== LOC795051 Neuroblast differentiation-associated protein AHNAK-like, Danio rerio ==

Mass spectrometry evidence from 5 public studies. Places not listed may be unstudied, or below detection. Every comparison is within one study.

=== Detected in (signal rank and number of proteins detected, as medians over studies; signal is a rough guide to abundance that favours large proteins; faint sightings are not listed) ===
* embryo: no. 1200 of 7700 (1 study)
* eye: no. 1100 of 2700 (1 study)
* sperm: no. 1900 of 4700 (1 study)
* larval trunk: no. 2300 of 5700 (1 study)

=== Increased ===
* zebrafish PAC2 embryonic cell line cultured cells | day 28 (late stationary phase) vs day 4 (early exponential phase) | 2.3× (n=3)
* zebrafish PAC2 embryonic cell line cultured cells | day 18 (early stationary phase) vs day 7 (mid-exponential phase) | 4.7× (n=3)